Proteins in pilocarpine-stimulated saliva of male C57BL/6J mice [1-446 of 2234]

Saliva was collected from anaesthetised 8-week-old male wild-type C57BL/6J mice for 20 minutes after an injection of pilocarpine, a muscarinic agonist that stimulates salivary secretion. In male mice the submandibular gland has prominent granular convoluted tubules. These duct segments depend on androgens and store large amounts of kallikrein-family proteases and growth factors.

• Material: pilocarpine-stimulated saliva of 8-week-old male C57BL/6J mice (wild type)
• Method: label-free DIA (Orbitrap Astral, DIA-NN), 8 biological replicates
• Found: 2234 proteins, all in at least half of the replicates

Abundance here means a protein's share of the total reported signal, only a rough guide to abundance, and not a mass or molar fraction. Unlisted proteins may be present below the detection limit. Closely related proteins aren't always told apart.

gene	name	share (ppm)
Klk1b8	Kallikrein 1-related peptidase b8	150000
Klk1b9	Kallikrein 1-related peptidase b9	130000
Klk1b16	Kallikrein 1-related peptidase b16	89000
Klk1b11	Kallikrein 1-related peptidase b11	75000
Klk1b26	Kallikrein 1-related peptidase b26	40000
Bpifa2	BPI fold-containing family A member 2	34000
Klk1b22	Kallikrein 1-related peptidase b22	33000
Klk1b27	Kallikrein 1-related peptidase b27	26000
Klk1b4	Kallikrein 1-related peptidase-like b4	23000
Klk1b5	Kallikrein 1-related peptidase b5	19000
Amy1	Alpha-amylase 1	17000
Dnase1	Deoxyribonuclease-1	16000
Chia	Acidic mammalian chitinase	14000
Krt4	Keratin, type II cytoskeletal 4	13000
Klk1b1	Kallikrein 1-related peptidase b1	11000
Bpifb9a	Vomeromodulin	11000
Ngf	Beta-nerve growth factor	11000
Obp1b	Odorant-binding protein 1b	10000
Klk1b3	Kallikrein 1-related peptidase b3	10000
Krt13	Keratin, type I cytoskeletal 13	9800
Pip	Prolactin-inducible protein homolog	9000
Klk1	Kallikrein-1	8500
Obp2a	Odorant-binding protein 2a	8100
Klk1b24	Kallikrein 1-related peptidase b24	7900
Obp1a	Odorant-binding protein 1a	7700
Krt6b	Keratin, type II cytoskeletal 6B	7700
Krt16	Keratin, type I cytoskeletal 16	6800
Ca6	Carbonic anhydrase 6	6600
Alb	Albumin	6500
Muc19	Mucin-19	6400
Wfdc12	WAP four-disulfide core domain protein 12	5700
Mup5	Major urinary protein 5	5300
Leg1	Protein LEG1 homolog	5200
Krt76	Keratin, type II cytoskeletal 2 oral	5100
A2ml1	Alpha-2-macroglobulin-like protein 1	4600
Mup4	Major urinary protein 4	4000
Crisp1	Cysteine-rich secretory protein 1	3800
Krt10	Keratin, type I cytoskeletal 10	3700
Ada	Adenosine deaminase	3700
Aldh3a1	Aldehyde dehydrogenase, dimeric NADP-preferring	3300
Cst5	Cystatin-D	2700
Klk1b21	Kallikrein 1-related peptidase b21	2700
H4c1	Histone H4	2500
Chil4	Chitinase-like protein 4	2200
Crisp3	Cysteine-rich secretory protein 3	2100
Mucl2	Mucin-like protein 2	2000
H2bc7/H2bc14/H2bc3/…	Histone H2B type 1-F/J/L	2000
Egf	Pro-epidermal growth factor	2000
Serpina1d	Alpha-1-antitrypsin 1-4	1900
S100a9	Protein S100-A9	1700
Krt6a	Keratin, type II cytoskeletal 6A	1700
Tgm3	Protein-glutamine gamma-glutamyltransferase E	1700
Hexb	Beta-hexosaminidase subunit beta	1600
Tf	Serotransferrin	1600
Ctsd	Cathepsin D	1600
Lpo	Lactoperoxidase	1400
H2ac4/H2ac6/H2ac7/…	Histone H2A type 1-B	1400
Krt14	Keratin, type I cytoskeletal 14	1400
Bpifa1	BPI fold-containing family A member 1	1400
Sprr1a	Cornifin-A	1300
Actb/Actg1	Actin, cytoplasmic 1	1300
Ggh	Gamma-glutamyl hydrolase	1200
Serpinb12	Serpin B12	1200
Krt1	Keratin, type II cytoskeletal 1	1200
Scgb2b20	Secretoglobin family 2B member 20	1200
Selenbp1	Methanethiol oxidase	1100
Nucb1	Nucleobindin-1	1100
Man2b1	Lysosomal alpha-mannosidase	1100
Fetub	Fetuin-B	1000
App	Amyloid-beta precursor protein	960
Rps27a	Ubiquitin-ribosomal protein eS31 fusion protein	950
Ltf	Lactotransferrin	940
Slpi	Antileukoproteinase	940
Krt5	Keratin, type II cytoskeletal 5	920
Ngp	Neutrophilic granule protein	910
Pglyrp1	Peptidoglycan recognition protein 1	890
Ttr	Transthyretin	860
Lcn3	Vomeronasal secretory protein 1	830
Gpx6	Glutathione peroxidase 6	800
Serpina1a/Serpina1c	Alpha-1-antitrypsin 1-1	760
H3c1/H3c2	Histone H3.1	760
Plet1	Placenta-expressed transcript 1 protein	750
Sod1	Superoxide dismutase [Cu-Zn]	740
Lyz2	Lysozyme C-2	730
Arg1	Arginase-1	710
Krt24	Keratin, type I cytoskeletal 24	670
Sprr3	Small proline-rich protein 3	660
Ldha	L-lactate dehydrogenase A chain	650
Wfdc18	WAP four-disulfide core domain protein 18	650
Pigr	Polymeric immunoglobulin receptor	650
Prdx4	Peroxiredoxin-4	600
Serpina3k	Serine protease inhibitor A3K	600
Gsto1	Glutathione S-transferase omega-1	560
Hpx	Hemopexin	550
Calml3	Calmodulin-like protein 3	510
Serpina1b	Alpha-1-antitrypsin 1-2	490
Nme2	Nucleoside diphosphate kinase B	450
Krt36	Keratin, type I cuticular Ha6	440
Mdh1	Malate dehydrogenase, cytoplasmic	440
Eef1a1	Elongation factor 1-alpha 1	420
Txn	Thioredoxin	410
Dsg1a	Desmoglein-1-alpha	400
Prdx5	Peroxiredoxin-5, mitochondrial	390
Krt2	Keratin, type II cytoskeletal 2 epidermal	380
Prdx1	Peroxiredoxin-1	380
Qsox1	Sulfhydryl oxidase 1	370
Gapdh	Glyceraldehyde-3-phosphate dehydrogenase	360
Krt15	Keratin, type I cytoskeletal 15	360
Chil3	Chitinase-like protein 3	360
Agt	Angiotensinogen	350
Serpinb1a	Leukocyte elastase inhibitor A	350
Mup20	Major urinary protein 20	350
Lcn2	Neutrophil gelatinase-associated lipocalin	350
Dsp	Desmoplakin	340
Gstm1	Glutathione S-transferase Mu 1	340
Calm4	Calmodulin-4	340
Anxa1	Annexin A1	340
Npc2	NPC intracellular cholesterol transporter 2	340
Rac1	Ras-related C3 botulinum toxin substrate 1	340
Bpifb2	BPI fold-containing family B member 2	330
Serpinb11	Serpin B11	320
Mup3	Major urinary protein 3	320
Aox4	Aldehyde oxidase 4	320
Mup17	Major urinary protein 17	310
Klk14	Kallikrein-14	310
Scgb2b24	Secretoglobin family 2B member 24	300
Glrx	Glutaredoxin-1	300
Ces1c	Carboxylesterase 1C	300
Tkt	Transketolase	300
Eef2	Elongation factor 2	300
Tmprss13	Transmembrane protease serine 13	300
Pa2g4	Proliferation-associated protein 2G4	290
Gp2	Pancreatic secretory granule membrane major glycoprotein GP2	290
S100a11	Protein S100-A11	290
Pzp	Pregnancy zone protein	290
Ppia	Peptidyl-prolyl cis-trans isomerase A	290
Mup1	Major urinary protein 1	280
Pkm	Pyruvate kinase PKM	280
Gsn	Gelsolin	280
Rab6a	Ras-related protein Rab-6A	280
Krt42	Keratin, type I cytoskeletal 42	280
Pls3	Plastin-3	280
Fgg	Fibrinogen gamma chain	280
Tcn2	Transcobalamin-2	270
Galc	Galactocerebrosidase	270
Lcn4	Vomeronasal secretory protein 2	270
Prdx6	Peroxiredoxin-6	270
Camp	Cathelicidin antimicrobial peptide	270
Eno1	Alpha-enolase	270
Lgals3	Galectin-3	270
Loricrin	Loricrin	260
Lamp2	Lysosome-associated membrane glycoprotein 2	260
Hspa8	Heat shock cognate 71 kDa protein	260
Fgb	Fibrinogen beta chain	260
Krt17	Keratin, type I cytoskeletal 17	260
Vmo1	Vitelline membrane outer layer protein 1 homolog	260
Ly6d	Lymphocyte antigen 6D	260
Me1	NADP-dependent malic enzyme	250
Fabp5	Fatty acid-binding protein 5	250
Serpinb6	Serpin B6	250
Anxa5	Annexin A5	250
Cpq	Carboxypeptidase Q	250
Hspa5	Endoplasmic reticulum chaperone BiP	250
Serpina1e	Alpha-1-antitrypsin 1-5	250
Mug1	Murinoglobulin-1	240
Ide	Insulin-degrading enzyme	240
S100a14	Protein S100-A14	240
Arhgdia	Rho GDP-dissociation inhibitor 1	230
Scgb2b2	Secretoglobin family 2B member 2	230
Krt84	Keratin, type II cuticular Hb4	230
Ywhaz	14-3-3 protein zeta/delta	230
Fga	Fibrinogen alpha chain	230
Hsp90ab1	Heat shock protein HSP 90-beta	220
Hspb1	Heat shock protein beta-1	220
C3	Complement C3	220
Prdx2	Peroxiredoxin-2	220
Tpi1	Triosephosphate isomerase	210
Kng1	Kininogen-1	210
Cwf19l2	CWF19-like protein 2	210
Jup	Junction plakoglobin	200
Psap	Prosaposin	200
Cst3	Cystatin-C	200
Aldoa	Fructose-bisphosphate aldolase A	200
Eppk1	Epiplakin	200
Fmo2	Dimethylaniline monooxygenase [N-oxide-forming] 2	200
Ren1	Renin-1	190
Adh7	All-trans-retinol dehydrogenase [NAD(+)] ADH7	190
Rptn	Repetin	190
Reg3g	Regenerating islet-derived protein 3-gamma	190
Krt87	Keratin, type II cuticular 87	180
Rab1a	Ras-related protein Rab-1A	180
Scgb1c1	Secretoglobin family 1C member 1	180
Krt23	Keratin, type I cytoskeletal 23	180
Sfn	14-3-3 protein sigma	180
Mgll	Monoglyceride lipase	180
Blmh	Bleomycin hydrolase	180
Smpdl3a	Cyclic GMP-AMP phosphodiesterase SMPDL3A	170
Actn4	Alpha-actinin-4	170
Stx7	Syntaxin-7	170
Gpi	Glucose-6-phosphate isomerase	170
B2m	Beta-2-microglobulin	170
Pfn1	Profilin-1	170
Bpifb1	BPI fold-containing family B member 1	160
Tff2	Trefoil factor 2	160
Acta1	Actin, alpha skeletal muscle	160
Pgd	6-phosphogluconate dehydrogenase, decarboxylating	150
Hbb-b1	Hemoglobin subunit beta-1	150
Gsta4	Glutathione S-transferase A4	150
Apoa1	Apolipoprotein A-I	150
Dsc2	Desmocollin-2	150
Mme	Neprilysin	150
Anxa2	Annexin A2	140
Calm1/Calm2/Calm3	Calmodulin-1	140
Gdi2	Rab GDP dissociation inhibitor beta	140
P4hb	Protein disulfide-isomerase	140
Vamp8	Vesicle-associated membrane protein 8	140
Arhgef18	Rho guanine nucleotide exchange factor 18	140
Kprp	Keratinocyte proline-rich protein	140
Capg	Macrophage-capping protein	130
Ecm1	Extracellular matrix protein 1	130
Anpep	Aminopeptidase N	130
Hba	Hemoglobin subunit alpha	130
Pttg1ip	Pituitary tumor-transforming gene 1 protein-interacting protein	130
Hp	Haptoglobin	130
Mif	Macrophage migration inhibitory factor	130
Tufm	Elongation factor Tu, mitochondrial	120
Setd3	Actin-histidine N-methyltransferase	120
Lcp1	Plastin-2	120
Gm2a	Ganglioside GM2 activator	120
Gc	Vitamin D-binding protein	120
Pdia3	Protein disulfide-isomerase A3	120
Endou	Uridylate-specific endoribonuclease	120
Scgb1a1	Uteroglobin	120
Ogt	UDP-N-acetylglucosamine--peptide N-acetylglucosaminyltransferase 110 kDa subunit	120
Krt34	Keratin, type I cuticular Ha4	120
Wdr1	WD repeat-containing protein 1	120
Sprr1b	Cornifin-B	120
Grn	Progranulin	120
Arpc4	Actin-related protein 2/3 complex subunit 4	110
Cdsn	Corneodesmosin	110
Man1a1	Mannosyl-oligosaccharide 1,2-alpha-mannosidase IA	110
Dsg2	Desmoglein-2	110
Dbi	Acyl-CoA-binding protein	110
Lmna	Prelamin-A/C	110
Ahsg	Alpha-2-HS-glycoprotein	110
Dsc1	Desmocollin-1	110
Vcp	Transitional endoplasmic reticulum ATPase	110
Psma1	Proteasome subunit alpha type-1	110
Thop1	Thimet oligopeptidase	100
Tuba4a	Tubulin alpha-4A chain	100
Gnai2	Guanine nucleotide-binding protein G(i) subunit alpha-2	100
Ly6g6c	Lymphocyte antigen 6 complex locus protein G6c	100
Kyat1	Kynurenine--oxoglutarate transaminase 1	100
Rab11b	Ras-related protein Rab-11B	100
Evpl	Envoplakin	100
Rab5a	Ras-related protein Rab-5A	100
Actbl2	Beta-actin-like protein 2	100
G6pdx	Glucose-6-phosphate 1-dehydrogenase X	100
Nup85	Nuclear pore complex protein Nup85	98
Rnase2b	Ribonuclease 2B	98
Got2	Aspartate aminotransferase, mitochondrial	98
Rplp2	Large ribosomal subunit protein P2	96
Snrpb/Snrpn	Small nuclear ribonucleoprotein-associated protein B	95
Tmprss11d	Transmembrane protease serine 11D	95
H1-2	Histone H1.2	94
Krt71	Keratin, type II cytoskeletal 71	94
Rab27a	Ras-related protein Rab-27A	94
Pebp1	Phosphatidylethanolamine-binding protein 1	93
Ces2c	Acylcarnitine hydrolase	92
Cp	Ceruloplasmin	91
Mdh2	Malate dehydrogenase, mitochondrial	91
Serpinc1	Antithrombin-III	90
Hook2	Protein Hook homolog 2	89
Wfdc2	WAP four-disulfide core domain protein 2	88
Tmsb4x	Thymosin beta-4	88
Mpo	Myeloperoxidase	88
Ctsb	Cathepsin B	87
Aldh3b2	Aldehyde dehydrogenase family 3 member B2	87
Gnb2	Guanine nucleotide-binding protein G(I)/G(S)/G(T) subunit beta-2	87
Tpr	Nucleoprotein TPR	86
Elane	Neutrophil elastase	85
Capn1	Calpain-1 catalytic subunit	84
Egfbp2	Epidermal growth factor-binding protein type B	83
Pam	Peptidyl-glycine alpha-amidating monooxygenase	82
S100a16	Protein S100-A16	82
Gsta2	Glutathione S-transferase A2	82
Thbs1	Thrombospondin-1	81
Ezr	Ezrin	81
Gsdma	Gasdermin-A	80
Cfl1	Cofilin-1	79
Myl6	Myosin light polypeptide 6	79
Ckmt1	Creatine kinase U-type, mitochondrial	78
Krt81	Keratin, type II cuticular Hb1	77
Myh9	Myosin-9	77
Tgm1	Protein-glutamine gamma-glutamyltransferase K	76
Krt18	Keratin, type I cytoskeletal 18	76
Coro1a	Coronin-1A	75
Hprt1	Hypoxanthine-guanine phosphoribosyltransferase	75
Pof1b	Protein POF1B	75
Rack1	Small ribosomal subunit protein RACK1	74
Fth1	Ferritin heavy chain	74
Hsp90aa1	Heat shock protein HSP 90-alpha	74
S100a6	Protein S100-A6	74
Taldo1	Transaldolase	74
Nme1	Nucleoside diphosphate kinase A	73
Sbsn	Suprabasin	73
Krt35	Keratin, type I cuticular Ha5	73
Atp5f1a	ATP synthase F(1) complex subunit alpha, mitochondrial	73
Tpm3	Tropomyosin alpha-3 chain	72
Apoh	Beta-2-glycoprotein 1	72
Tgfbi	Transforming growth factor-beta-induced protein ig-h3	72
Dstn	Destrin	72
Cap1	Adenylyl cyclase-associated protein 1	71
Sptan1	Spectrin alpha chain, non-erythrocytic 1	70
Muc13	Mucin-13	70
Serpine2	Glia-derived nexin	69
Vegfa	Vascular endothelial growth factor A, long form	69
Trim29	Tripartite motif-containing protein 29	68
Mmp9	Matrix metalloproteinase-9	67
Arf5	ADP-ribosylation factor 5	67
Dmbt1	Scavenger receptor cysteine-rich domain-containing protein DMBT1	66
Ceacam1	Cell adhesion molecule CEACAM1	66
Ppib	Peptidyl-prolyl cis-trans isomerase B	66
Lta4h	Leukotriene A-4 hydrolase	66
Glo1	Lactoylglutathione lyase	66
Calr	Calreticulin	65
Gns	N-acetylglucosamine-6-sulfatase	65
Ywhae	14-3-3 protein epsilon	65
Manba	Beta-mannosidase	65
Rap1b	Ras-related protein Rap-1b	64
Psma2	Proteasome subunit alpha type-2	64
Psmb1	Proteasome subunit beta type-1	64
Igf2r	Cation-independent mannose-6-phosphate receptor	64
Arpc5	Actin-related protein 2/3 complex subunit 5	64
Arpc2	Actin-related protein 2/3 complex subunit 2	63
Gsr	Glutathione reductase, mitochondrial	63
Pla2g7	Platelet-activating factor acetylhydrolase	63
Cdc42	Cell division control protein 42 homolog	62
Gpx1	Glutathione peroxidase 1	61
Cavin1	Caveolae-associated protein 1	61
Psma7	Proteasome subunit alpha type-7	60
Csta	Cystatin-A	60
Krt80	Keratin, type II cytoskeletal 80	60
Chi3l1	Chitinase-3-like protein 1	60
Vtn	Vitronectin	59
Pgls	6-phosphogluconolactonase	59
Lats2	Serine/threonine-protein kinase LATS2	58
Hrnr	Hornerin	58
Cpa4	Carboxypeptidase A4	58
Anxa7	Annexin A7	57
Arrdc2	Arrestin domain-containing protein 2	57
Vcl	Vinculin	56
Bpifb3	BPI fold-containing family B member 3	56
Xdh	Xanthine dehydrogenase/oxidase	56
Apoa4	Apolipoprotein A-IV	56
Nhlrc2	NHL repeat-containing protein 2	56
Sh3bgrl3	SH3 domain-binding glutamic acid-rich-like protein 3	55
Rab2a	Ras-related protein Rab-2A	55
Rab7a	Ras-related protein Rab-7a	55
Hadh	Hydroxyacyl-coenzyme A dehydrogenase, mitochondrial	55
Esd	S-formylglutathione hydrolase	55
Hsp90b1	Endoplasmin	54
Pygl	Glycogen phosphorylase, liver form	54
Plg	Plasminogen	54
Tagln2	Transgelin-2	53
Slc44a4	Choline transporter-like protein 4	53
Ube2n	Ubiquitin-conjugating enzyme E2 N	53
Igkc	Immunoglobulin kappa constant	52
Ctsl	Procathepsin L	52
Atr	Serine/threonine-protein kinase ATR	52
Aga	N(4)-(beta-N-acetylglucosaminyl)-L-asparaginase	51
Pnliprp1	Inactive pancreatic lipase-related protein 1	51
Slfn14	Protein SLFN14	51
Serpinb2	Plasminogen activator inhibitor 2, macrophage	51
Bpifb4	BPI fold-containing family B member 4	50
Eif4a1	Eukaryotic initiation factor 4A-I	50
Bcl2l14	Apoptosis facilitator Bcl-2-like protein 14	50
Tuba1a/Tuba1c	Tubulin alpha-1A chain	50
Ran	GTP-binding nuclear protein Ran	50
Cast	Calpastatin	50
Flna	Filamin-A	49
Rps3	Small ribosomal subunit protein uS3	49
Psma6	Proteasome subunit alpha type-6	48
Akr1a1	Aldo-keto reductase family 1 member A1	48
Pgk1	Phosphoglycerate kinase 1	48
Cat	Catalase	48
Arf3/Arf1	ADP-ribosylation factor 3	48
Hexa	Beta-hexosaminidase subunit alpha	47
Retnlg	Resistin-like gamma	46
Arhgdib	Rho GDP-dissociation inhibitor 2	46
Alox12b	Arachidonate 12-lipoxygenase, 12R-type	46
Plbd1	Phospholipase B-like 1	46
Lgals7	Galectin-7	46
Psma4	Proteasome subunit alpha type-4	46
Nherf1	Na(+)/H(+) exchange regulatory cofactor NHE-RF1	46
Capns2	Calpain small subunit 2	45
Azgp1	Zinc-alpha-2-glycoprotein	45
Sbp	Prostatic spermine-binding protein	45
Msn	Moesin	45
Myl12b	Myosin regulatory light chain 12B	45
Pkp1	Plakophilin-1	45
Ftl1	Ferritin light chain 1	44
Dpp4	Dipeptidyl peptidase 4	44
Cycs	Cytochrome c, somatic	44
Nccrp1	F-box only protein 50	44
Cd177	CD177 antigen	44
Eef1g	Elongation factor 1-gamma	44
Myh14	Myosin-14	43
Cstb	Cystatin-B	43
Lypla1	Acyl-protein thioesterase 1	43
Cpe	Carboxypeptidase E	43
Slit2	Slit homolog 2 protein	43
Krt85	Keratin, type II cuticular Hb5	42
Ighg1	Ig gamma-1 chain C region secreted form	42
Npepps	Puromycin-sensitive aminopeptidase	42
Tln1	Talin-1	42
Cotl1	Coactosin-like protein	42
Clu	Clusterin	42
Serpinb8	Serpin B8	41
Vim	Vimentin	41
Atp1b1	Sodium/potassium-transporting ATPase subunit beta-1	41
H2-Q10	H-2 class I histocompatibility antigen, Q10 alpha chain	41
Idh1	Isocitrate dehydrogenase [NADP] cytoplasmic	41
Ptgr1	Prostaglandin reductase 1	41
Dusp14	Dual specificity protein phosphatase 14	41
Lypd5	Ly6/PLAUR domain-containing protein 5	41
Ncstn	Nicastrin	40
Slc25a5	ADP/ATP translocase 2	40
Tpp2	Tripeptidyl-peptidase 2	40
Hagh	Hydroxyacylglutathione hydrolase, mitochondrial	40
Cyp3a16	Cytochrome P450 3A16	40
Rhoa	Transforming protein RhoA	40
Ldhb	L-lactate dehydrogenase B chain	40
Ppp3ca	Protein phosphatase 3 catalytic subunit alpha	39
Col7a1	Collagen alpha-1(VII) chain	39
Ywhag	14-3-3 protein gamma	39
Eif2s3x	Eukaryotic translation initiation factor 2 subunit 3, X-linked	39
Gpld1	Phosphatidylinositol-glycan-specific phospholipase D	39
Impa1	Inositol monophosphatase 1	39
Slc15a1	Solute carrier family 15 member 1	38
Ppl	Periplakin	37
Fn1	Fibronectin	37
Cfb	Complement factor B	37
Dnase2	Deoxyribonuclease-2-alpha	37
Itgb2	Integrin beta-2	37
Ranbp10	Ran-binding protein 10	36

Kallikrein 1-related peptidases dominate the list, together with nerve growth factor and pro-epidermal growth factor. This matches secretion from the granular convoluted tubules of the male submandibular gland. Oral epithelial keratins and albumin are also present, as expected for whole saliva collected from the mouth.